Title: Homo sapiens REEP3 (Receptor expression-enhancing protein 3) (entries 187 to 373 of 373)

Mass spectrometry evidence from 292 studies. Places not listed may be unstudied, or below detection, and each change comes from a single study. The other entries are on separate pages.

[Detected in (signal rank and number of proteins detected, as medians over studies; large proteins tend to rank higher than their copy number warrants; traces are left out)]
- MelJuSo cells	rank 4400 of 6700 (1 study)
- liver sinusoidal endothelial cells	rank 4500 of 6800 (1 study)
- cerebral organoids	rank 4700 of 7700 (2 studies, 4500 to 5000)
- OVCAR-3 cells	rank 5100 of 8700 (2 studies, 4800 to 5300)
- SH-SY5Y cells	rank 5200 of 9000 (6 studies, 3300 to 6100)
- KYSE-270 cells	rank 5000 of 8300 (1 study)
- embryonic stem cells	rank 5200 of 9000 (3 studies, 4600 to 5800)
- THP-1 macrophages	rank 4600 of 7100 (1 study)
- Huh7 cells	rank 4800 of 7600 (5 studies, 3000 to 5400)
- A549 cells (Homo sapiens with Simian adenovirus Y25 with Severe acute respiratory syndrome coronavirus 2)	rank 4400 of 6400 (1 study)
- brain endothelial cells	rank 5100 of 8500 (1 study)
- lung	rank 5200 of 8800 (3 studies, 3800 to 5900)
- SNU-C5 cells (Homo sapiens with Escherichia coli)	rank 5300 of 9100 (1 study)
- lentoid bodies	rank 5200 of 8700 (1 study)
- Huh7 cells (Homo sapiens with MERS coronavirus)	rank 4700 of 6900 (1 study)
- giant cell tumor of bone cells	rank 4800 of 7000 (1 study)
- iPSC-derived retinal pigment epithelium	rank 4900 of 7600 (1 study)
- osteosarcoma cells	rank 4800 of 7100 (1 study)
- exocrine pancreas	rank 4700 of 6700 (1 study)
- HT-29 cells	rank 5600 of 9400 (2 studies, 5100 to 6000)
- EBC-1 cells	rank 4800 of 7100 (1 study)
- SNU-C5 cells	rank 5200 of 8000 (1 study)
- cardiac endothelial cells	rank 5300 of 8400 (1 study)
- SK-N-BE(2) cells	rank 5100 of 7600 (1 study)
- 1321N1 cells	rank 6000 of 11000 (1 study)
- LS1034 cells	rank 5200 of 7900 (1 study)
- SK-MEL-28 cells	rank 6100 of 11000 (1 study)
- VCaP cells	rank 4900 of 7100 (1 study)
- TT cells	rank 5300 of 8100 (1 study)
- neural progenitor cells	rank 5100 of 7500 (2 studies, 5000 to 5200)
- LS180 cells	rank 6200 of 11000 (1 study)
- iPSC-derived neuronal cells	rank 5200 of 7600 (1 study)
- aortic endothelial cells	rank 5600 of 8600 (1 study)
- trophectoderm-like cells	rank 5700 of 8600 (1 study)
- lymphoma cell lines	rank 5900 of 9100 (1 study)
- cultured cancer cells	rank 5700 of 8300 (1 study)
- HT-1080 cells	rank 5900 of 8900 (1 study)
- embryoid bodies	rank 6200 of 9500 (1 study)
- D283 Med cells	rank 6400 of 9600 (1 study)

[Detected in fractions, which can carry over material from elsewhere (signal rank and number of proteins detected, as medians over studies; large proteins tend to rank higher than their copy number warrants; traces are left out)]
- HEK293T cells, REEP5-positive ER membrane vesicles	rank 430 of 3700 (1 study)

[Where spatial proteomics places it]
- endoplasmic reticulum	liver, HEK293 cells, SGBS adipocytes
- plasma membrane (UniProt gives endoplasmic reticulum)	THP-1 cells

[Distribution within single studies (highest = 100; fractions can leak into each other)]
- upper aerodigestive tract cancer cell lines 100, central nervous system cancer cell lines 78, pleura cancer cell lines 69, pancreas cancer cell lines 68, down to haematopoietic and lymphoid cancer cell lines 16
- HCC70 cells 100, HCC1954 cells 81, SK-BR-3 cells 62, BT-549 cells 62, down to HCC1569 cells 47
- MDA-MB-231 cells 100, MDA-MB-453 cells 81, SUM185PE cells 75, MDA-MB-468 cells 67, down to HCC1937 cells 48
- hepatocytes 100, hepatic stellate cells 49, liver sinusoidal endothelial cells 19, Kupffer cells 11
- foreskin fibroblasts 100, embryoid bodies 76, embryonic stem cells 53
- foreskin fibroblasts 100, embryoid bodies 73, embryonic stem cells 50
- SU.86.86 cells 100, KYSE-270 cells 29, TT cells 24, COR-L24 cells 5
- CAL-33 cells 100, HEK293T cells 27, SK-N-AS cells 20, Jurkat cells 10
- HLF cells 100, SNU-182 cells 86, PLC/PRF/5 cells 82, HuH-1 cells 80, down to Hep3B cells 25
- BLM cells 100, MCF7 cells 76, A431 cells 73, NCI-H1975 cells 51, down to Jurkat cells 12
- HLF cells 100, SNU-182 cells 86, PLC/PRF/5 cells 83, HuH-1 cells 81, down to PH5CM-LTb1 cells 8
- fractions of HEK293T cells: REEP5-positive ER membrane vesicles 100, microsomes 7, whole 2
- fractions of MDA-MB-231 cells: large extracellular vesicles 100, blebbisomes 92, motile vesicles 70, small extracellular vesicles 22

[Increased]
- ITM2B knockdown vs control — migrasomes purified from human 786-O renal carcinoma cells — 1.6-fold (n=3)
- osteogenic induction for 14 days vs growth medium (day 0), mock control cells — human ASC/TERT1 adipose-derived mesenchymal stem cells carrying an empty vector — 3-fold (n=3)
- osteogenic induction for 14 days vs growth medium (day 0), control shRNA cells — human ASC/TERT1 adipose-derived mesenchymal stem cells carrying a control shRNA vector — 2.7-fold (n=3)
- Torin plus ATR inhibitor vs Torin alone — cultured human cells (FamC set) — 1.5-fold (n=4)
- embryoid body differentiation vs undifferentiated stem cells — embryoid bodies differentiated from human H9 embryonic stem cells vs human H9 embryonic stem cells — 1.4-fold (n=3)
- embryoid body differentiation vs undifferentiated stem cells — embryoid bodies differentiated from human HS980 embryonic stem cells vs human HS980 embryonic stem cells — 1.4-fold (n=3)
- doxycycline-induced EWSR1-FLI1 knockdown vs untreated — human EW-1 Ewing sarcoma cells with doxycycline-inducible EWSR1-FLI1 shRNA — 1.7-fold (n=3)
- neoplastic parenchyma vs histologically healthy acinar parenchyma — microdissected parenchymal regions of pancreas from pancreatic ductal adenocarcinoma patients — 3-fold (n=9)
- ATP5F1B knockout vs wild type — human HEK293 cells — 1.7-fold (n=3)
- chronic heat stress 39 °C for 4 days vs 37 °C, wild type — human HEK293T cells — 2-fold (n=3)
- chronic heat stress 39 °C for 4 days vs 37 °C, Hsp90α knockout — human HEK293T cells — 1.9-fold (n=3)
- chronic heat stress 39 °C for 4 days vs 37 °C, Hsp90β knockout — human HEK293T cells — 2.4-fold (n=3)
- PHD2 and GSTP1 double knockout vs control — human HT29 colorectal cancer cells — 1.8-fold (n=3)
- 50 µM mitragynine (24 h) vs DMSO vehicle — human HT-29 colorectal adenocarcinoma cells — 2.1-fold (n=5)
- ionizing radiation-induced senescence vs proliferating cells — human hTERT RPE-1 retinal pigment epithelial cells — 1.6-fold (n=4)
- Inflachromene (5 days) vs untreated — proliferative early-passage human IMR90 lung fibroblasts — 1.8-fold (n=3)
- day 4 vs day 0 of neuronal differentiation — H9 human embryonic stem cells differentiating into induced neurons by NGN2 induction — 1.4-fold (n=2)
- day 6 vs day 0 of neuronal differentiation — H9 human embryonic stem cells differentiating into induced neurons by NGN2 induction — 1.9-fold (n=2)
- day 8 vs day 0 of neuronal differentiation — H9 human embryonic stem cells differentiating into induced neurons by NGN2 induction — 2.1-fold (n=2)
- day 10 vs day 0 of neuronal differentiation — H9 human embryonic stem cells differentiating into induced neurons by NGN2 induction — 2.1-fold (n=2); this study has 2 more such comparisons
- FAM134C-GFP rescue vs double knockout without rescue — human H9 embryonic stem cell-derived induced neurons at day 12 of differentiation — 2.2-fold (n=3)
- ATG12 knockout vs wild type — human H9 embryonic stem cell-derived induced neurons at day 20 of differentiation — 2.1-fold (n=4)
- day 7 of neuronal induction vs undifferentiated iPSCs — human iPSC-derived cells carrying doxycycline-inducible NGN2, cultured feeder-free — 1.6-fold (n=3)
- JC polyomavirus infection (day 28) vs mock infection — small extracellular vesicles from the supernatant of human iPSC-derived astrocytes — quantified only in JCPyV D28 (n=4)
- day 17 of differentiation vs day 0 — human induced pluripotent stem cells differentiated into keratinocytes in culture — 1.8-fold (n=5)
- day 3 of neuronal differentiation vs undifferentiated iPSCs — human KOLF2.1J iPSCs differentiated into neurons in culture — 3-fold (n=5)
- day 7 of neuronal differentiation vs undifferentiated iPSCs — human KOLF2.1J iPSCs differentiated into neurons in culture — 4-fold (n=5)
- day 10 of neuronal differentiation vs undifferentiated iPSCs — human KOLF2.1J iPSCs differentiated into neurons in culture — 1.9-fold (n=5)
- day 14 of neuronal differentiation vs undifferentiated iPSCs — human KOLF2.1J iPSCs differentiated into neurons in culture — 1.6-fold (n=5)
- day 5 vs day 3 of doxycycline-induced NGN3 differentiation — human NGN3-inducible iPSC-derived neurons (NGN3m line) differentiated in culture — quantified only in Day 5 (n=3)
- day 4 of differentiation vs day 0 iPSCs — human Ff-I01 iPSCs differentiated into hepatocyte-like cells in 2D culture — 2.4-fold (n=2)
- day 7 of differentiation vs day 0 iPSCs — human Ff-I01 iPSCs differentiated into hepatocyte-like cells in 2D culture — 2-fold (n=3)
- day 9 of differentiation vs day 0 iPSCs — human Ff-I01 iPSCs differentiated into hepatocyte-like cells in 2D culture — 2-fold (n=3)
- day 11 of differentiation vs day 0 iPSCs — human Ff-I01 iPSCs differentiated into hepatocyte-like cells in 2D culture — 2.4-fold (n=3); this study has 3 more such comparisons
- erdafitinib-resistant vs parental — human JMSU1 bladder cancer cells — 1.6-fold (n=3)
- ATP6V1E1 knockdown vs non-targeting control — lysosomes isolated by Lyso-IP from human K562 CRISPRi cells (total lysosomal extract) — 1.9-fold (n=3)
- 10 nM R1881 vs ethanol vehicle — human LNCaP cells grown in charcoal-stripped serum medium — 1.7-fold (n=3)
- tamoxifen-resistant (TAMR) vs parental, both serum-starved and unstimulated — human MCF7 breast cancer cells — 1.6-fold (n=3)
- palbociclib (7 days) vs DMSO, in serum-containing medium — human MDA-MB-231 breast cancer cells — 3.3-fold (n=2)
- palbociclib (7 days) vs DMSO, serum-free medium for the last 24 h — human MDA-MB-231 breast cancer cells — 2.4-fold (n=3)
- doxycycline-induced EWSR1-FLI1 knockdown vs untreated — human MHH-ES-1 Ewing sarcoma cells with doxycycline-inducible EWSR1-FLI1 shRNA — 2.3-fold (n=3)
- 100 nM crenolanib vs DMSO control — human MOLM-14 acute myeloid leukemia cells — 1.4-fold (n=3)
- crenolanib plus HPI-1 combination vs DMSO control — human MOLM-14 acute myeloid leukemia cells — 1.7-fold (n=3)
- re-adherent cells vs spheroids — human epithelial ovarian cancer cells — 1.3-fold (n=3)
- day 59 duct-like organoids vs day 13 pancreatic progenitors — pancreatic cells differentiated in vitro from human embryonic stem cell line HUES8 — 1.4-fold (n=3)
- 500 nM brequinar (7 days) vs DMSO — human PaTu-8902 pancreatic cancer cells — 2-fold (n=3)
- 5 uM brequinar (7 days) vs DMSO — human PaTu-8902 pancreatic cancer cells — 2.6-fold (n=3)
- palbociclib 6 days vs 2 days — human RPE1 cells arrested in G1 with palbociclib — 1.4-fold (n=3)
- palbociclib alone (enlarged) vs palbociclib plus Torin1 for 6 days — human RPE1 cells arrested in G1 with palbociclib — 1.4-fold (n=3)
- differentiated vs undifferentiated, wild type — human SH-SY5Y neuroblastoma cells — 2.1-fold (n=3)
- FT671 vs DMSO, undifferentiated — human SH-SY5Y neuroblastoma cells — 2.4-fold (n=3)
- MZ1-resistant vs parental — human SUM159 breast cancer cells — 1.6-fold (n=4)
- PMA-differentiated M0 macrophages vs undifferentiated THP-1 monocytes — PMA-differentiated human THP-1 macrophages vs human THP-1 cells — 3-fold (n=3)
- aging vs control — human WI-38 fibroblast cells — 1.5-fold

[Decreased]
- 22Rv1 prostate cancer cells vs benign RWPE-1 cells, both in MEM — human 22Rv1 prostate cancer cells vs human RWPE-1 benign prostate epithelial cells — 2.1-fold (n=3)
- PR8 virus with NS1 F103/M106 infection vs mock — human A549 cells — 1.6-fold (n=6)
- SARS-CoV-2 infection vs mock — primary human brain astrocytes cultured from healthy cortical tissue — 1.4-fold (n=3)
- HIV-1 and SARS-CoV-2 co-infection vs mock — primary human brain astrocytes cultured from healthy cortical tissue — 1.6-fold (n=3)
- cortical organoids (IDMA medium) vs undifferentiated iPSCs — 10-week cortical organoids differentiated from human induced pluripotent stem cells vs human induced pluripotent stem cells (UCLiOO017-A-1 line) — quantified only in iPSC (n=3)
- Torin vs DMSO — cultured human cells (FamC set) — 1.6-fold (n=4)
- Torin plus CK2 inhibitor vs Torin alone — cultured human cells (FamC set) — 1.5-fold (n=4)
- Torin vs DMSO — cultured human cells (FamB set) — 1.5-fold (n=4)
- conversion into adipocyte-like cells vs non-converted fibroblasts — normal human dermal fibroblasts cultured in vitro — 1.7-fold (n=6)
- 5 µM FRB44 vs untreated — patient-derived GNS166 glioma stem cells cultured as adherent neural stem cell cultures — 2.5-fold (n=4)
- 5 µM FRB56 vs untreated — patient-derived GNS166 glioma stem cells cultured as adherent neural stem cell cultures — 2.6-fold (n=4)
- E326K GCase overexpression vs empty vector — human Flp-In T-REx HEK293 cells inducibly expressing V5-FLAG-tagged GCase or empty vector — 1.4-fold (n=2)
- doxycycline-induced SPG7 E409Q vs uninduced (DMSO) — human HEK cells with inducible His-tagged SPG7 — 2.3-fold (n=5)
- diclofenac vs DMSO vehicle — human HepG2 hepatoma cells — 1.5-fold (n=3)
- FAM134A/C double knockout vs wild type — day-12 induced neurons derived from human H9 embryonic stem cells — 2.3-fold (n=3)
- FAM134A/B/C triple knockout vs wild type — day-12 induced neurons derived from human H9 embryonic stem cells — 2.3-fold (n=3)
- FAM134A/B/C and TEX264 quadruple knockout vs wild type — day-12 induced neurons derived from human H9 embryonic stem cells — 2.5-fold (n=3)
- FAM134A/B/C, TEX264 and CCPG1 quintuple knockout vs wild type — day-12 induced neurons derived from human H9 embryonic stem cells — 2.4-fold (n=3)
- penta ER-phagy receptor knockout vs wild type — human H9 embryonic stem cell-derived induced neurons at day 20 of differentiation — 1.4-fold (n=4)
- iPSC 201B7 vs parental dermal fibroblasts — human induced pluripotent stem cells 201B7 vs human dermal fibroblasts HDF1388 in culture — 5.9-fold (n=3)
- chronic BRAF-inhibitor resistant vs parental, both DMSO-treated — human K029A melanoma cells — 1.4-fold (n=3)
- pitavastatin plus GGPP vs pitavastatin alone, in BRAF-inhibitor resistant cells — human K029A melanoma cells — 1.3-fold (n=3)
- MYLIP knockdown vs non-targeting control — lysosomes isolated by Lyso-IP from human K562 CRISPRi cells (total lysosomal extract) — 1.3-fold (n=3)
- differentiation day 2 (48 h) vs proliferating myoblasts (day -1) — immortalized human KM155C25 skeletal muscle satellite cells — 1.4-fold (n=3)
- differentiation day 3 (72 h) vs proliferating myoblasts (day -1) — immortalized human KM155C25 skeletal muscle satellite cells — 1.6-fold (n=3)
- differentiation day 4 (96 h) vs proliferating myoblasts (day -1) — immortalized human KM155C25 skeletal muscle satellite cells — 1.6-fold (n=3)
- LNCaP prostate cancer cells vs benign RWPE-1 cells, both in MEM — human LNCaP prostate cancer cells vs human RWPE-1 benign prostate epithelial cells — 1.5-fold (n=3)
- compound T (48 h) vs DMSO — human LNCaP cells — 1.7-fold (n=3)
- doxycycline-induced expanded PABPN1 (Ala16) vs vehicle — cytosolic fraction of human MB135 myoblasts with inducible PABPN1 Ala16 — 2-fold (n=3)
- IGF1 supplementation vs none, day 7 of differentiation — primary human myotubes differentiated in culture from skeletal muscle myoblasts in serum-free medium — 1.6-fold (n=4)
- IGF1 supplementation vs none, day 8 of differentiation — primary human myotubes differentiated in culture from skeletal muscle myoblasts in serum-free medium — 1.5-fold (n=4)
- IGF1 supplementation vs none, day 9 of differentiation — primary human myotubes differentiated in culture from skeletal muscle myoblasts in serum-free medium — 1.6-fold (n=4)
- IFN-γ (48 h) vs no IFN-γ, both with negative control siRNA — human NCI-H1944 lung adenocarcinoma cells — 1.4-fold (n=3)
- β-boswellic acid (50 µM, 48 h) vs untreated — human PC-3 prostate cancer cells — 1.6-fold (n=3)
- 48 h after enzymatic dissociation vs undissociated monolayer — human induced pluripotent stem cell-derived retinal pigment epithelium monolayers — 1.3-fold (n=3)
- KSFM vs MEM culture medium in RWPE-1 cells — human RWPE-1 benign prostate epithelial cells — 2.2-fold (n=3)
- 10 µM TBBPA vs DMSO (8 days) — in vitro differentiated human SGBS adipocytes — 2.1-fold (n=4)
- 10 µM TCBPA vs DMSO (8 days) — in vitro differentiated human SGBS adipocytes — 1.7-fold (n=4)
- 10-fold excess cysteine vs complete medium (24 h) — human SKBR3 cells — 1.5-fold (n=3)
- 500 nM decitabine vs untreated — human SKOV3-IP1 ovarian cancer cells — 3.4-fold (n=3)

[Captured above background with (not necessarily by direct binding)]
- HA-miniTurboID-DPP9 pull-down vs DPP9 knockout cells without bait — streptavidin pull-downs of biotinylated proteins from human HEK293 DPP9 knockout Flp-In T-REx cells — quantified only in mTB-DPP9 bait (n=3)
- FAM134B BiCAP pull-down vs control vector pull-down — anti-GFP BiCAP pull-downs from human HEK293T cells co-expressing V1 and V2 constructs — 20-fold (n=3)
- FAM134B BiCAP pull-down vs control vector pull-down, both with Torin 1 — anti-GFP BiCAP pull-downs from human HEK293T cells co-expressing V1 and V2 constructs — 23-fold (n=3)
- SFB-FAM134B pull-down vs SFB-empty pull-down, both with non-targeting siRNA — pull-downs of SFB-tagged proteins from human HEK293T cells — quantified only in FAM134B NT (n=3)
- Flag-YTHDC1 pull-down vs empty vector pull-down — anti-FLAG pull-downs from human HEK293T cells — quantified only in YTHDC1 WT (n=3)
- OB-b3 probe (1 µM) vs null probe (20 µM) — biotin-azide Neutravidin pull-downs of photo-crosslinked probe-labelled proteins from human SJSA-1 cells — quantified only in OB-b3 probe (n=4)
- OB-b3 probe vs parent compound OB-b alone — streptavidin-type (NeutrAvidin) enrichment of probe-labelled proteins from human SJSA-1 cells — quantified only in probe (n=4)
- GFP-FAM134B pull-down vs GFP alone — anti-GFP pull-downs from human U2OS cells — quantified only in FAM134B DMSO (n=3)

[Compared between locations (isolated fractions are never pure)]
- nucleus vs cytosol, resting cells — Homo sapiens CD4+ T cells — 4.5-fold higher (n=3)
- isolated cerebral vessels vs bulk cortical tissue — cortical brain tissue of healthy adult humans — 7.6-fold higher (n=4)
- foreskin fibroblasts vs H9 embryonic stem cells — Homo sapiens — 1.9-fold higher (n=3)
- foreskin fibroblasts vs HS980 embryonic stem cells — Homo sapiens — 1.9-fold higher (n=3)
- microsomes vs cell lysate — human HEK293T cells expressing cleavable epitope-tagged REEP5 — 2.4-fold higher (n=3)
- HLE cells vs PH5CH hepatocytes — Homo sapiens — 1.6-fold higher (n=3)
- liver sinusoidal endothelial cells vs hepatocytes — Homo sapiens — 4.4-fold lower (n=3)
- MoVes vs small EVs — extracellular vesicles from human MDA-MB-231 breast cancer cells — 3.3-fold higher (n=3)
- whole adipose tissue vs stromal vascular fraction — Homo sapiens — 2.3-fold higher (n=7)

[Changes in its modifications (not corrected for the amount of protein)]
- S150 phosphorylation (Q6NUK4): 2 µM rosiglitazone vs solvent control — differentiated human SGBS adipocytes at day 12 — 2.4-fold higher (n=4)
- S150 phosphorylation (Q6NUK4): differentiated adipocytes (solvent) vs preadipocytes — differentiated human SGBS adipocytes at day 12 vs human SGBS preadipocytes — quantified only in solvent (n=4)
- S152 phosphorylation (Q6NUK4): calcium ionophore-derived EVs (30 min) vs PBS — human HMEC-1 microvascular endothelial cells — 2-fold lower (n=3)
- S152 phosphorylation (Q6NUK4): PPP1R9B knockout vs parental cells — human MDA-MB-231 breast cancer cells — 4.9-fold lower (n=3)
- S152 phosphorylation (Q6NUK4): 10% serum (10 min) vs untreated — human ML-1 cells — 2.3-fold higher (n=4)
- S152 phosphorylation (Q6NUK4): lapatinib (2 h) vs DMSO — human OE19 oesophageal adenocarcinoma cells — 14-fold higher (n=3)
- S152 phosphorylation (Q6NUK4): vvDD-IL2 vaccinia virus infection vs mock — human PANC-1 pancreatic carcinoma cells — 1.5-fold lower (n=4)
- S152 phosphorylation (Q6NUK4): 2 µM rosiglitazone vs solvent control — differentiated human SGBS adipocytes at day 12 — 2.6-fold higher (n=4)
- S185 phosphorylation (Q6NUK4): 10% serum (10 min) vs untreated — human cardiac myocytes (HCM) in culture — 16-fold higher (n=4)
- S187 phosphorylation (Q6NUK4): 10% serum (10 min) vs untreated — human DLD-1 cells — 14-fold higher (n=4)
- S187 phosphorylation (Q6NUK4): vvDD-IL2 vaccinia virus infection vs mock — human PANC-1 pancreatic carcinoma cells — 1.8-fold higher (n=4)
- S210 phosphorylation (Q6NUK4): monkeypox virus infection (24 h) vs mock — human foreskin fibroblast HFF-1 cells — 1.5-fold lower (n=5)
- S210 phosphorylation (Q6NUK4): 2 µM rosiglitazone vs solvent control — differentiated human SGBS adipocytes at day 12 — 1.6-fold lower (n=4)
- S210 phosphorylation (Q6NUK4): differentiated adipocytes (solvent) vs preadipocytes — differentiated human SGBS adipocytes at day 12 vs human SGBS preadipocytes — 15-fold higher (n=4)
- S210 phosphorylation (Q6NUK4): 10 µM ALGERNON (72 h) vs untreated — human U251 glioblastoma cells — 1.5-fold lower (n=4)
- T201 phosphorylation (Q6NUK4): monkeypox virus infection (24 h) vs mock — human foreskin fibroblast HFF-1 cells — 1.6-fold lower (n=5)
- T201 phosphorylation (Q6NUK4): differentiated adipocytes (solvent) vs preadipocytes — differentiated human SGBS adipocytes at day 12 vs human SGBS preadipocytes — 16-fold higher (n=4)
- T201 phosphorylation (Q6NUK4): MRTX1257 (72 h) vs DMSO — human SW837 colorectal cancer cells — 2-fold higher (n=4)
- T201 phosphorylation (Q6NUK4): 10 µM ALGERNON (72 h) vs untreated — human U251 glioblastoma cells — 1.6-fold lower (n=4)
- Y190 phosphorylation (Q6NUK4): 10% serum (10 min) vs untreated — human cardiac myocytes (HCM) in culture — 8.9-fold higher (n=4)
- Y190 phosphorylation (Q6NUK4): 10% serum (10 min) vs untreated — human HaCaT cells — 6.2-fold higher (n=4)